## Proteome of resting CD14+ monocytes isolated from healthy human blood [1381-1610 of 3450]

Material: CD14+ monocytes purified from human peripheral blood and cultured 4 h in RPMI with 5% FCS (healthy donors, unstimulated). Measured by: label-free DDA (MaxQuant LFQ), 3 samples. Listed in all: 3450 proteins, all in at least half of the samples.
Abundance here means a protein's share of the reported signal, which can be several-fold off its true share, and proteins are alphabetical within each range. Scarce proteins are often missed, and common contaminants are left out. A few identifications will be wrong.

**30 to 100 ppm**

| gene name | name |
| --- | --- |
| AAK1 | Uncharacterized protein FLJ45252 |
| AARS1 | Alanine--tRNA ligase, cytoplasmic |
| ACBD5 | Acyl-CoA-binding domain-containing protein 5 |
| ACOT9 | Acyl-coenzyme A thioesterase 9, mitochondrial |
| ACSL4 | Long-chain-fatty-acid--CoA ligase 4 |
| ACTL6A | Actin-like protein 6A |
| ACTR1B | Beta-centractin |
| ADA | Adenosine deaminase |
| ADD3 | Gamma-adducin |
| ADPGK | ADP-dependent glucokinase |
| AFTPH | Aftiphilin |
| ALDH1A1 | Aldehyde dehydrogenase 1A1 |
| ANKFY1 | Rabankyrin-5 |
| AP2A1 | AP-2 complex subunit alpha-1 |
| APC2 | Adenomatous polyposis coli protein 2 |
| ARL8A | ADP-ribosylation factor-like protein 8A |
| ASRGL1 | Isoaspartyl peptidase/L-asparaginase |
| ATL3 | Atlastin-3 |
| ATP1B3 | Sodium/potassium-transporting ATPase subunit beta-3 |
| ATP2B4 | Plasma membrane calcium-transporting ATPase 4 |
| ATP5PB | ATP synthase peripheral stalk subunit b, mitochondrial |
| ATP6V0D1 | V-type proton ATPase subunit d 1 |
| BABAM1 | BRISC and BRCA1-A complex member 1 |
| BCL2L13 | Bcl-2-like protein 13 |
| BRD4 | Bromodomain-containing protein 4 |
| BST1 | ADP-ribosyl cyclase/cyclic ADP-ribose hydrolase 2 |
| BTK | Tyrosine-protein kinase BTK |
| BUB3 | Mitotic checkpoint protein BUB3 |
| C11orf54 | Ester hydrolase C11orf54 |
| CARD16 | Caspase recruitment domain-containing protein 16 |
| CBX5 | Chromobox protein homolog 5 |
| CCDC88C | Protein Daple |
| CD36 | Platelet glycoprotein 4 |
| CHERP | Calcium homeostasis endoplasmic reticulum protein |
| CHMP1A | Charged multivesicular body protein 1a |
| CIAO2B | Cytosolic iron-sulfur assembly component 2B |
| CLPP | ATP-dependent Clp protease proteolytic subunit, mitochondrial |
| CNOT1 | CCR4-NOT transcription complex subunit 1 |
| COMMD1 | COMM domain-containing protein 1 |
| COMMD9 | COMM domain-containing protein 9 |
| COPG2 | Coatomer subunit gamma-2 |
| COPS2 | COP9 signalosome complex subunit 2 |
| COPS3 | COP9 signalosome complex subunit 3 |
| COPS4 | COP9 signalosome complex subunit 4 |
| COX6B1 | Cytochrome c oxidase subunit 6B1 |
| CPT2 | Carnitine O-palmitoyltransferase 2, mitochondrial |
| CREB1 | Cyclic AMP-responsive element-binding protein 1 |
| CRYBG1 | Beta/gamma crystallin domain-containing protein 1 |
| CTCF | Transcriptional repressor CTCF |
| CWC15 | Spliceosome-associated protein CWC15 homolog |
| CYB5B | Cytochrome b5 type B |
| DERA | Deoxyribose-phosphate aldolase |
| DNAJA2 | DnaJ homolog subfamily A member 2 |
| DNAJB11 | DnaJ homolog subfamily B member 11 |
| DOCK8 | Dedicator of cytokinesis protein 8 |
| DPP7 | Dipeptidyl peptidase 2 |
| DTYMK | Thymidylate kinase |
| DUT | Deoxyuridine 5'-triphosphate nucleotidohydrolase, mitochondrial |
| ECHDC1 | Ethylmalonyl-CoA decarboxylase |
| EIF1B | Eukaryotic translation initiation factor 1b |
| Eif3e | Eukaryotic translation initiation factor 3 subunit E |
| EIF3H | Eukaryotic translation initiation factor 3 subunit H |
| ELOC | Elongin-C |
| ENY2 | Transcription and mRNA export factor ENY2 |
| EPB41 | Protein 4.1 |
| EPN1 | Epsin-1 |
| EPS15 | Epidermal growth factor receptor substrate 15 |
| ESYT2 | Extended synaptotagmin-2 |
| FAM114A2 | Protein FAM114A2 |
| FHOD1 | FH1/FH2 domain-containing protein 1 |
| FKBP2 | Peptidyl-prolyl cis-trans isomerase FKBP2 |
| FUBP3 | Far upstream element-binding protein 3 |
| GAS7 | Growth arrest-specific protein 7 |
| GCDH | Glutaryl-CoA dehydrogenase, mitochondrial |
| GFM1 | Elongation factor G, mitochondrial |
| GIGYF2 | GRB10-interacting GYF protein 2 |
| GIT1 | ARF GTPase-activating protein GIT1 |
| GLRX3 | Glutaredoxin-3 |
| GLYR1 | Cytokine-like nuclear factor N-PAC |
| GPX4 | Phospholipid hydroperoxide glutathione peroxidase GPX4 |
| GRK6 | G protein-coupled receptor kinase 6 |
| GTF2F1 | General transcription factor IIF subunit 1 |
| GTF2I | General transcription factor II-I |
| H3-3A | Histone H3.3 |
| HARS1 | Histidine--tRNA ligase, cytoplasmic |
| HS1BP3 | HCLS1-binding protein 3 |
| HTATIP2 | Protein HTATIP2 |
| ITPA | Inosine triphosphate pyrophosphatase |
| KBTBD11 | Kelch repeat and BTB domain-containing protein 11 |
| KIF13B | Kinesin-like protein KIF13B |
| KRAS | GTPase KRas |
| KYNU | Kynureninase |
| LAMTOR3 | Ragulator complex protein LAMTOR3 |
| LILRB3 | Leukocyte immunoglobulin-like receptor subfamily B member 3 |
| LRP1 | Prolow-density lipoprotein receptor-related protein 1 |
| LSM4 | U6 snRNA-associated Sm-like protein LSm4 |
| LSM5 | U6 snRNA-associated Sm-like protein LSm5 |
| LSM6 | U6 snRNA-associated Sm-like protein LSm6 |
| LZIC | Protein LZIC |
| MACF1 | Microtubule-actin cross-linking factor 1, isoforms 1/2/3/4/5 |
| MAGOH | Protein mago nashi homolog |
| MAP2K3 | Dual specificity mitogen-activated protein kinase kinase 3 |
| MAT2A | S-adenosylmethionine synthase isoform type-2 |
| MAX | Protein max |
| MBD2 | Methyl-CpG-binding domain protein 2 |
| MCEMP1 | Mast cell-expressed membrane protein 1 |
| MCMBP | Mini-chromosome maintenance complex-binding protein |
| MEMO1 | Protein MEMO1 |
| METAP1 | Methionine aminopeptidase 1 |
| MRPL12 | Large ribosomal subunit protein bL12m |
| MSRA | Mitochondrial peptide methionine sulfoxide reductase |
| MTAP | S-methyl-5'-thioadenosine phosphorylase |
| MYDGF | Myeloid-derived growth factor |
| MYO9B | Unconventional myosin-IXb |
| NDUFA9 | NADH dehydrogenase [ubiquinone] 1 alpha subcomplex subunit 9, mitochondrial |
| NDUFB8 | NADH dehydrogenase [ubiquinone] 1 beta subcomplex subunit 8, mitochondrial |
| NDUFS2 | NADH dehydrogenase [ubiquinone] iron-sulfur protein 2, mitochondrial |
| NECAP2 | Adaptin ear-binding coat-associated protein 2 |
| NFKB1 | Nuclear factor NF-kappa-B p105 subunit |
| NINL | Ninein-like protein |
| NME1 | Nucleoside diphosphate kinase A |
| NPLOC4 | Nuclear protein localization protein 4 homolog |
| NUDCD2 | NudC domain-containing protein 2 |
| OLA1 | Obg-like ATPase 1 |
| PAF1 | RNA polymerase II-associated factor 1 homolog |
| PAFAH1B2 | Platelet-activating factor acetylhydrolase IB subunit alpha2 |
| PANK4 | 4'-phosphopantetheine phosphatase |
| PDLIM5 | PDZ and LIM domain protein 5 |
| PGRMC1 | Membrane-associated progesterone receptor component 1 |
| PHF5A | PHD finger-like domain-containing protein 5A |
| PIP4K2B | Phosphatidylinositol 5-phosphate 4-kinase type-2 beta |
| PITPNB | Phosphatidylinositol transfer protein beta isoform |
| PML | Protein PML |
| PNPO | Pyridoxine-5'-phosphate oxidase |
| POLR2C | DNA-directed RNA polymerase II subunit RPB3 |
| POSTN | Periostin |
| PPP1R21 | Protein phosphatase 1 regulatory subunit 21 |
| PPP3CA | Protein phosphatase 3 catalytic subunit alpha |
| PPP5C | Serine/threonine-protein phosphatase 5 |
| PQBP1 | Polyglutamine-binding protein 1 |
| PRKACA | cAMP-dependent protein kinase catalytic subunit alpha |
| PRPF31 | U4/U6 small nuclear ribonucleoprotein Prp31 |
| PSIP1 | PC4 and SFRS1-interacting protein |
| RAB27A | Ras-related protein Rab-27A |
| RAB31 | Ras-related protein Rab-31 |
| RAB3GAP1 | Rab3 GTPase-activating protein catalytic subunit |
| RAB5B | Ras-related protein Rab-5B |
| RABL6 | Rab-like protein 6 |
| RAC1/RAC3 | Ras-related C3 botulinum toxin substrate 1 |
| RAE1 | mRNA export factor RAE1 |
| RAP2B | Ras-related protein Rap-2b |
| RASGRP2 | RAS guanyl-releasing protein 2 |
| RASSF2 | Ras association domain-containing protein 2 |
| RBM12 | RNA-binding protein 12 |
| RDX | Radixin |
| RETN | Resistin |
| RNASE3 | Eosinophil cationic protein |
| RNASEH2B | Ribonuclease H2 subunit B |
| RNF213 | E3 ubiquitin-protein ligase RNF213 |
| RO60 | RNA-binding protein RO60 |
| RP2 | Protein XRP2 |
| RPRD2 | Regulation of nuclear pre-mRNA domain-containing protein 2 |
| RPS27L | Ribosomal protein eS27-like |
| RPS6KA1 | Ribosomal protein S6 kinase alpha-1 |
| RPS9 | Small ribosomal subunit protein uS4 |
| RSU1 | Ras suppressor protein 1 |
| SAR1A | Small COPII coat GTPase SAR1A |
| SCCPDH | Saccharopine dehydrogenase-like oxidoreductase |
| SCFD1 | Sec1 family domain-containing protein 1 |
| SEC23A | Protein transport protein Sec23A |
| SEC23IP | SEC23-interacting protein |
| SH3GL1 | Endophilin-A2 |
| SH3GLB2 | Endophilin-B2 |
| SIPA1 | Signal-induced proliferation-associated protein 1 |
| SLC12A9 | Solute carrier family 12 member 9 |
| SLC25A24 | Mitochondrial adenyl nucleotide antiporter SLC25A24 |
| SLC25A3 | Solute carrier family 25 member 3 |
| SLC25A6/SLC25A4 | ADP/ATP translocase 3 |
| SMARCD2 | SWI/SNF-related matrix-associated actin-dependent regulator of chromatin subfamily D member 2 |
| SMC4 | Structural maintenance of chromosomes protein 4 |
| SMCHD1 | Structural maintenance of chromosomes flexible hinge domain-containing protein 1 |
| SMU1 | WD40 repeat-containing protein SMU1 |
| SNRPA | U1 small nuclear ribonucleoprotein A |
| SNRPC | U1 small nuclear ribonucleoprotein C |
| SNRPD3 | Small nuclear ribonucleoprotein Sm D3 |
| SNRPF | Small nuclear ribonucleoprotein F |
| SPN | Leukosialin |
| SRPRA | Signal recognition particle receptor subunit alpha |
| SRSF11 | Serine/arginine-rich splicing factor 11 |
| SSR1 | Translocon-associated protein subunit alpha |
| SSR4 | Translocon-associated protein subunit delta |
| SSRP1 | FACT complex subunit SSRP1 |
| STAT5A | Signal transducer and activator of transcription 5A |
| SUCLA2 | Succinate--CoA ligase [ADP-forming] subunit beta, mitochondrial |
| SUPT5H | Transcription elongation factor SPT5 |
| SUPT6H | Transcription elongation factor SPT6 |
| SYMPK | Symplekin |
| TMED9 | Transmembrane emp24 domain-containing protein 9 |
| TNFAIP2 | Tumor necrosis factor alpha-induced protein 2 |
| TNFAIP8L2 | Tumor necrosis factor alpha-induced protein 8-like protein 2 |
| TRIM21 | E3 ubiquitin-protein ligase TRIM21 |
| TRIP12 | E3 ubiquitin-protein ligase TRIP12 |
| TRRAP | Transformation/transcription domain-associated protein |
| TSC22D4 | TSC22 domain family protein 4 |
| TSN | Translin |
| TUBA1A | Tubulin alpha-1A chain |
| U2AF1L4 | Splicing factor U2AF 26 kDa subunit |
| UBXN1 | UBX domain-containing protein 1 |
| UBXN4 | UBX domain-containing protein 4 |
| UCHL3 | Ubiquitin carboxyl-terminal hydrolase isozyme L3 |
| UROD | Uroporphyrinogen decarboxylase |
| USP10 | Ubiquitin carboxyl-terminal hydrolase 10 |
| USP7 | Ubiquitin carboxyl-terminal hydrolase 7 |
| WASH3P/WASH2P/WASHC1 | Putative WAS protein family homolog 3 |
| WASHC2A | WASH complex subunit 2A |
| WTAP | Pre-mRNA-splicing regulator WTAP |
| YLPM1 | YLP motif-containing protein 1 |

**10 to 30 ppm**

| symbol | protein name |
| --- | --- |
| CD2AP | CD2-associated protein |
| DCTN3 | Dynactin subunit 3 |
| JPT2 | Jupiter microtubule associated homolog 2 |
| METAP2 | Methionine aminopeptidase 2 |
| NDUFS8 | NADH dehydrogenase [ubiquinone] iron-sulfur protein 8, mitochondrial |
| NUP107 | Nuclear pore complex protein Nup107 |
| PRDX4 | Peroxiredoxin-4 |
| PTGES3 | Prostaglandin E synthase 3 |
| PTPN11 | Tyrosine-protein phosphatase non-receptor type 11 |
| RAP1GDS1 | Rap1 GTPase-GDP dissociation stimulator 1 |
| SIGLEC9 | Sialic acid-binding Ig-like lectin 9 |
| SNX12 | Sorting nexin-12 |
| SPTLC1 | Serine palmitoyltransferase 1 |